Library-matched metabolites of Burkholderia multivorans CF-1 cultured in LB

Burkholderia multivorans is a common cause of Burkholderia cepacia complex infection in cystic fibrosis, and CF-1 is a clinical isolate. Cultures were grown in LB broth with or without trimethoprim, an inhibitor of dihydrofolate reductase. Compounds were named by matching LC-MS/MS fragment spectra to libraries, pooling all conditions.

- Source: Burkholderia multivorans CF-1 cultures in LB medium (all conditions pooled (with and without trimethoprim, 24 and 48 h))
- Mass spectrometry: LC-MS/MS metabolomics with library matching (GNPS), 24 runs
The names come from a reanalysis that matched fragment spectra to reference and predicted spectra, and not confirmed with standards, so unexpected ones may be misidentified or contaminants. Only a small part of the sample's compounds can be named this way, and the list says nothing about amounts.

C10:0 N-Acyl tyrosine: found in 22 of 24 runs; HHQ: found in 16 of 24 runs; Cyclo(Trp-Pro): found in 12 of 24 runs; Lys-C8:0: found in 10 of 24 runs; 3-Hydroxydecanoyl glycine: found in 9 of 24 runs; 2-(Hept-2-en-1-yl)quinolin-4(1H)-one: found in 8 of 24 runs; 2-(2-Heptenyl)-3-methyl-4-quinolinol: found in 7 of 24 runs; Phe-C6:0: found in 6 of 24 runs; Phe-C8:0: found in 5 of 24 runs; Phe-C10:0: found in 4 of 24 runs; 3-Hydroxy-C10-homoserine lactone: found in 3 of 24 runs.
C8-homoserine lactone: found in 2 of 24 runs.

Matches include the alkylquinolone HHQ and heptenyl quinolones, the N-acylhomoserine lactone quorum signals C8-HSL and 3-hydroxy-C10-HSL, and several N-acyl amino acids such as decanoyl tyrosine and 3-hydroxydecanoyl glycine. The homoserine lactones were matched in only a few runs.